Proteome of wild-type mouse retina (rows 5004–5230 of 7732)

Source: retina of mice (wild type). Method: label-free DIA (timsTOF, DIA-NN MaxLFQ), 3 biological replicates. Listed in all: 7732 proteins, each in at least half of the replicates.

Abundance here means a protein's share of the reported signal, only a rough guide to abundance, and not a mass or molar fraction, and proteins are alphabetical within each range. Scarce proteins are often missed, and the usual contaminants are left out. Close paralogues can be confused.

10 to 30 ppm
• Aagab – Alpha- and gamma-adaptin-binding protein p34 [Q8R2R3]
• Aatf – Protein AATF [Q9JKX4]
• Aatk – Serine/threonine-protein kinase LMTK1 [Q80YE4]
• Abraxas1 – BRCA1-A complex subunit Abraxas 1 [Q8BPZ8]
• Ace – Angiotensin-converting enzyme [P09470]
• Acp6 – Lysophosphatidic acid phosphatase type 6 [Q8BP40]
• Acsf3 – Malonate--CoA ligase ACSF3, mitochondrial [Q3URE1]
• Adck1 – AarF domain-containing protein kinase 1 [Q9D0L4]
• Adh7 – All-trans-retinol dehydrogenase [NAD(+)] ADH7 [Q64437]
• Adhfe1 – Hydroxyacid-oxoacid transhydrogenase, mitochondrial [Q8R0N6]
• Ahsa2 – Activator of 90 kDa heat shock protein ATPase homolog 2 [Q8N9S3]
• Akirin2 – Akirin-2 [B1AXD8]
• Aldh16a1 – Aldehyde dehydrogenase family 16 member A1 [Q571I9]
• Ap3b1 – AP-3 complex subunit beta-1 [Q9Z1T1]
• Ap4s1 – AP-4 complex subunit sigma-1 [Q9WVL1]
• Apbb1 – Amyloid beta precursor protein binding family B member 1 [Q9QXJ1]
• Arfgap3 – ADP-ribosylation factor GTPase-activating protein 3 [Q9D8S3]
• Arg2 – Arginase-2, mitochondrial [O08691]
• Arhgap23 – Rho GTPase-activating protein 23 [Q69ZH9]
• Arln – Sarcoplasmic/endoplasmic reticulum calcium ATPase regulator ARLN [Q99M08]
• Armt1 – Damage-control phosphatase ARMT1 [A6H630]
• Bbx – HMG box transcription factor BBX [Q8VBW5]
• Bckdha – 2-oxoisovalerate dehydrogenase subunit alpha, mitochondrial [P50136]
• Bcl2l2 – Bcl-2-like protein 2 [P70345]
• Bet1l – BET1-like protein [O35153]
• Bmerb1 – bMERB domain-containing protein 1 [Q8R1Y2]
• Brpf1 – Peregrin [B2RRD7]
• Btbd1 – BTB/POZ domain-containing protein 1 [P58544]
• Cacna2d3 – Voltage-dependent calcium channel subunit alpha-2/delta-3 [Q9Z1L5]
• Casd1 – N-acetylneuraminate (7)9-O-acetyltransferase [Q7TN73]
• Castor2 – Cytosolic arginine sensor for mTORC1 subunit 2 [Q8CAB8]
• Cav2 – Caveolin-2 [Q9WVC3]
• Cbll1 – E3 ubiquitin-protein ligase Hakai [Q9JIY2]
• Ccdc137 – Coiled-coil domain-containing protein 137 [Q8R0K4]
• Ccdc59 – Thyroid transcription factor 1-associated protein 26 [Q8R2N0]
• Cdc40 – Pre-mRNA-processing factor 17 [Q9DC48]
• Cep85 – Centrosomal protein of 85 kDa [Q8BMK0]
• Cfap418 – Cilia- and flagella-associated protein 418 [Q3UJP5]
• Cgnl1 – Cingulin-like protein 1 [Q6AW69]
• Chat – Choline O-acetyltransferase [Q03059]
• Chn1 – N-chimaerin [Q91V57]
• Chrm1 – Muscarinic acetylcholine receptor M1 [P12657]
• Ciao3 – Cytosolic iron-sulfur assembly component 3 [Q7TMW6]
• Clpb – Mitochondrial disaggregase [Q60649]
• Cobl – Protein cordon-bleu [Q5NBX1]
• Cog5 – Conserved oligomeric Golgi complex subunit 5 [Q8C0L8]
• Col12a1 – Collagen alpha-1(XII) chain [Q60847]
• Commd4 – COMM domain-containing protein 4 [Q9CQ02]
• Commd8 – COMM domain-containing protein 8 [Q9CZG3]
• Cox19 – Cytochrome c oxidase assembly protein COX19 [Q8K0C8]
• Cryzl2 – Quinone oxidoreductase-like protein 2 [Q3UNZ8]
• Ctsh – Pro-cathepsin H [P49935]
• Cyb5r4 – Cytochrome b5 reductase 4 [Q3TDX8]
• Dars2 – Aspartate--tRNA ligase, mitochondrial [Q8BIP0]
• Dck – Deoxycytidine kinase [P43346]
• Desi1 – Desumoylating isopeptidase 1 [Q9CQT7]
• Dixdc1 – Dixin [Q80Y83]
• Dmxl1 – DmX-like protein 1 [Q6PNC0]
• Dnaaf10 – Dynein axonemal assembly factor 10 [Q8BGF3]
• Dnajc10 – DnaJ homolog subfamily C member 10 [Q9DC23]
• Elp4 – Elongator complex protein 4 [Q9ER73]
• Eogt – EGF domain-specific O-linked N-acetylglucosamine transferase [Q8BYW9]
• F3 – Tissue factor [P20352]
• Fam133b – Protein FAM133B [Q9CVI2]
• Fam20b – Glycosaminoglycan xylosylkinase [Q8VCS3]
• Fam219a – Protein FAM219A [Q9D772]
• Fbln1 – Fibulin-1 [Q08879]
• Fbn1 – Fibrillin-1 [Q61554]
• Fbxo6 – F-box only protein 6 [Q9QZN4]
• Fgd1 – FYVE, RhoGEF and PH domain-containing protein 1 [P52734]
• Fkbp1b – Peptidyl-prolyl cis-trans isomerase FKBP1B [Q9Z2I2]
• Fkbp9 – Peptidyl-prolyl cis-trans isomerase FKBP9 [Q9Z247]
• Frmd3 – FERM domain-containing protein 3 [Q8BHD4]
• Fsd1 – Fibronectin type III and SPRY domain-containing protein 1 [Q7TPM6]
• Gab1 – GRB2-associated-binding protein 1 [Q9QYY0]
• Galnt7 – N-acetylgalactosaminyltransferase 7 [Q80VA0]
• Gjd2 – Gap junction delta-2 protein [O54851]
• Gle1 – mRNA export factor GLE1 [Q8R322]
• Gnl3 – Guanine nucleotide-binding protein-like 3 [Q8CI11]
• Gpld1 – Phosphatidylinositol-glycan-specific phospholipase D [O70362]
• Gpr180 – Integral membrane protein GPR180 [Q8BPS4]
• Grtp1 – Growth hormone-regulated TBC protein 1 [Q9D3N8]
• Gsg1 – Germ cell-specific gene 1 protein [Q8R1W2]
• Gulp1 – PTB domain-containing engulfment adapter protein 1 [Q8K2A1]
• H2-Q10 – H-2 class I histocompatibility antigen, Q10 alpha chain [P01898]
• Hebp1 – Heme-binding protein 1 [Q9R257]
• Hecw1 – E3 ubiquitin-protein ligase HECW1 [Q8K4P8]
• Homer3 – Homer protein homolog 3 [Q99JP6]
• Iba57 – Iron-sulfur cluster assembly factor IBA57, mitochondrial [Q8CAK1]
• Iftap – Intraflagellar transport-associated protein [Q9CQI4]
• Insyn2a – Inhibitory synaptic factor 2A [Q3USH1]
• Irf2 – Interferon regulatory factor 2 [P23906]
• Itga6 – Integrin alpha-6 [Q61739]
• Klhl11 – Kelch-like protein 11 [Q8CE33]
• Klhl18 – Kelch-like protein 18 [E9Q4F2]
• Kptn – KICSTOR complex protein kaptin [Q8VCX6]
• Ksr1 – Kinase suppressor of Ras 1 [Q61097]
• Larp4 – La-related protein 4 [Q8BWW4]
• Lrrc20 – Leucine-rich repeat-containing protein 20 [Q8CI70]
• Lrrc8a – Volume-regulated anion channel subunit LRRC8A [Q80WG5]
• Lrrtm4 – Leucine-rich repeat transmembrane neuronal protein 4 [Q80XG9]
• Lrsam1 – E3 ubiquitin-protein ligase LRSAM1 [Q80ZI6]
• Macir – Macrophage immunometabolism regulator [Q8VEB3]
• Maco1 – Macoilin [Q7TQE6]
• Magt1 – Dolichyl-diphosphooligosaccharide--protein glycosyltransferase subunit MAGT1 [Q9CQY5]
• Maneal – Glycoprotein endo-alpha-1,2-mannosidase-like protein [Q6P1J0]
• Mau2 – MAU2 chromatid cohesion factor homolog [Q9D2X5]
• Meak7 – MTOR-associated protein MEAK7 [Q8K0P3]
• Med15 – Mediator of RNA polymerase II transcription subunit 15 [Q924H2]
• Med25 – Mediator of RNA polymerase II transcription subunit 25 [Q8VCB2]
• Megf9 – Multiple epidermal growth factor-like domains protein 9 [Q8BH27]
• Mfrp – Membrane frizzled-related protein [Q8K480]
• Mgst1 – Microsomal glutathione S-transferase 1 [Q91VS7]
• Micall1 – MICAL-like protein 1 [Q8BGT6]
• Mkrn2 – E3 ubiquitin-protein ligase makorin-2 [Q9ERV1]
• Morc2a – ATPase MORC2A [Q69ZX6]
• Mrpl34 – Large ribosomal subunit protein bL34m [Q99N91]
• Mrpl58 – Large ribosomal subunit protein mL62 [Q8R035]
• Mrpl9 – Large ribosomal subunit protein bL9m [Q99N94]
• Mrps27 – Small ribosomal subunit protein mS27 [Q8BK72]
• Msmo1 – Methylsterol monooxygenase 1 [Q9CRA4]
• Mtmr9 – Myotubularin-related protein 9 [Q9Z2D0]
• Mtrfr – Mitochondrial translation release factor in rescue [Q80VP5]
• Myrip – Rab effector MyRIP [Q8K3I4]
• Nat10 – RNA cytidine acetyltransferase [Q8K224]
• Nde1 – Nuclear distribution protein nudE homolog 1 [Q9CZA6]
• Ngdn – Neuroguidin [Q9DB96]
• Nhsl2 – NHS-like protein 2 [B1AXH1]
• Nptx2 – Neuronal pentraxin-2 [O70340]
• Nras – GTPase NRas [P08556]
• Nrbp2 – Nuclear receptor-binding protein 2 [Q91V36]
• Nsmce1 – Non-structural maintenance of chromosomes element 1 homolog [Q9D720]
• Ntaq1 – Protein N-terminal glutamine amidohydrolase [Q80WB5]
• Nup160 – Nuclear pore complex protein Nup160 [Q9Z0W3]
• Nup188 – Nucleoporin NUP188 [Q6ZQH8]
• Odr4 – Protein odr-4 homolog [Q4PJX1]
• Osbpl6 – Oxysterol-binding protein-related protein 6 [Q8BXR9]
• Pakap – PALM2-AKAP2 fusion protein [O54931]
• Pcdh8 – Protocadherin-8 [Q7TSK3]
• Pcmtd1 – Protein-L-isoaspartate O-methyltransferase domain-containing protein 1 [P59913]
• Pdpr – Pyruvate dehydrogenase phosphatase regulatory subunit, mitochondrial [Q7TSQ8]
• Pgbd5 – PiggyBac transposable element-derived protein 5 [D3YZI9]
• Phyhd1 – Phytanoyl-CoA dioxygenase domain-containing protein 1 [Q9DB26]
• Pik3r1 – Phosphatidylinositol 3-kinase regulatory subunit alpha [P26450]
• Pip5k1a – Phosphatidylinositol 4-phosphate 5-kinase type-1 alpha [P70182]
• Plcxd2 – PI-PLC X domain-containing protein 2 [B2RXA1]
• Plekha1 – Pleckstrin homology domain-containing family A member 1 [Q8BUL6]
• Polg2 – DNA polymerase subunit gamma-2 [Q9QZM2]
• Polr3c – DNA-directed RNA polymerase III subunit RPC3 [Q9D483]
• Pomgnt2 – Protein O-linked-mannose beta-1,4-N-acetylglucosaminyltransferase 2 [Q8BW41]
• Prkcz – Protein kinase C zeta type [Q02956]
• Ptpn1 – Tyrosine-protein phosphatase non-receptor type 1 [P35821]
• Ptprf – Receptor-type tyrosine-protein phosphatase F [A2A8L5]
• Pxk – PX domain-containing protein kinase-like protein [Q8BX57]
• Rab13 – Ras-related protein Rab-13 [Q9DD03]
• Ranbp6 – Ran-binding protein 6 [Q8BIV3]
• Reln – Reelin [Q60841]
• Rfx1 – MHC class II regulatory factor RFX1 [P48377]
• Rfx5 – DNA-binding protein Rfx5 [Q9JL61]
• Rhpn2 – Rhophilin-2 [Q8BWR8]
• Rnf123 – E3 ubiquitin-protein ligase RNF123 [Q5XPI3]
• Rnf187 – E3 ubiquitin-protein ligase RNF187 [Q8BFX1]
• Rnf25 – E3 ubiquitin-protein ligase RNF25 [Q9QZR0]
• Rpe65 – Retinoid isomerohydrolase [Q91ZQ5]
• Rps19bp1 – Active regulator of SIRT1 [Q8C6B9]
• Rps6ka2 – Ribosomal protein S6 kinase alpha-2 [Q9WUT3]
• Rrm1 – Ribonucleoside-diphosphate reductase large subunit [P07742]
• Rrm2b – Ribonucleoside-diphosphate reductase subunit M2 B [Q6PEE3]
• Rxrb – Retinoic acid receptor RXR-beta [P28704]
• S100a10 – Protein S100-A10 [P08207]
• Scn7a – Sodium channel protein type 7 subunit alpha [B1AYL1]
• Sec63 – Translocation protein SEC63 homolog [Q8VHE0]
• Selenon – Selenoprotein N [D3Z2R5]
• Serpinb1a – Leukocyte elastase inhibitor A [Q9D154]
• Sh3gl3 – Endophilin-A3 [Q62421]
• Sik2 – Serine/threonine-protein kinase SIK2 [Q8CFH6]
• Sipa1l1 – Signal-induced proliferation-associated 1-like protein 1 [Q8C0T5]
• Sipa1l2 – Signal-induced proliferation-associated 1-like protein 2 [Q80TE4]
• Skic3 – Superkiller complex protein 3 [F8VPK0]
• Slc25a46 – Mitochondrial outer membrane protein SLC25A46 [Q9CQS4]
• Slc4a4 – Electrogenic sodium bicarbonate cotransporter 1 [O88343]
• Slitrk2 – SLIT and NTRK-like protein 2 [Q810C0]
• Smc5 – Structural maintenance of chromosomes protein 5 [Q8CG46]
• Smpd4 – Sphingomyelin phosphodiesterase 4 [Q6ZPR5]
• Sox2 – Transcription factor SOX-2 [P48432]
• Spg21 – Maspardin [Q9CQC8]
• Srpk1 – SRSF protein kinase 1 [O70551]
• Stxbp2 – Syntaxin-binding protein 2 [Q64324]
• Stxbp5l – Syntaxin-binding protein 5-like [Q5DQR4]
• Tada3 – Transcriptional adapter 3 [Q8R0L9]
• Tex30 – Testis-expressed protein 30 [Q3TUU5]
• Thap4 – Peroxynitrite isomerase THAP4 [Q6P3Z3]
• Thsd7b – Thrombospondin type-1 domain-containing protein 7B [Q6P4U0]
• Thumpd2 – U6 snRNA (guanine-N(2))-methyltransferase THUMPD2 [Q9CZB3]
• Thumpd3 – tRNA (guanine(6)-N(2))-methyltransferase THUMP3 [P97770]
• Tk2 – Thymidine kinase 2, mitochondrial [Q9R088]
• Tle1 – Transducin-like enhancer protein 1 [Q62440]
• Tmbim6 – Bax inhibitor 1 [Q9D2C7]
• Tmem222 – Transmembrane protein 222 [Q8BVA2]
• Tmem266 – Transmembrane protein 266 [Q8BZB3]
• Tmem97 – Sigma intracellular receptor 2 [Q8VD00]
• Tmem9b – Transmembrane protein 9B [Q9JJR8]
• Tnnt3 – Troponin T, fast skeletal muscle [Q9QZ47]
• Tp53rkb – EKC/KEOPS complex subunit Tp53rkb [Q99PW4]
• Trio – Triple functional domain protein [Q0KL02]
• Tsc1 – Hamartin [Q9EP53]
• Tsc22d2 – TSC22 domain family protein 2 [E9Q7M2]
• Tsr1 – Pre-rRNA-processing protein TSR1 homolog [Q5SWD9]
• Ttc5 – Tetratricopeptide repeat protein 5 [Q99LG4]
• Tubgcp3 – Gamma-tubulin complex component 3 [P58854]
• Tvp23b – Golgi apparatus membrane protein TVP23 homolog B [Q9D8T4]
• Ubp1 – Upstream-binding protein 1 [Q811S7]
• Uevld – Ubiquitin-conjugating enzyme E2 variant 3 [Q3U1V6]
• Unc13a – Protein unc-13 homolog A [Q4KUS2]
• Usp34 – Ubiquitin carboxyl-terminal hydrolase 34 [Q6ZQ93]
• Vipas39 – Spermatogenesis-defective protein 39 homolog [Q8BGQ1]
• Wasf2 – Actin-binding protein WASF2 [Q8BH43]
• Wwc2 – Protein WWC2 [Q6NXJ0]
• Xab2 – Pre-mRNA-splicing factor SYF1 [Q9DCD2]
• Xpa – DNA repair protein complementing XP-A cells homolog [Q64267]
• Xpnpep3 – Xaa-Pro aminopeptidase 3 [B7ZMP1]
• Zbed3 – Zinc finger BED domain-containing protein 3 [Q9D0L1]
• Zbtb14 – Zinc finger and BTB domain-containing protein 14 [Q08376]
• Zfp41 – Zinc finger protein 41 [Q02526]
• Zkscan1 – Zinc finger protein with KRAB and SCAN domains 1 [Q8BGS3]
• Zmiz1 – Zinc finger MIZ domain-containing protein 1 [Q6P1E1]
• Zw10 – Centromere/kinetochore protein zw10 homolog [O54692]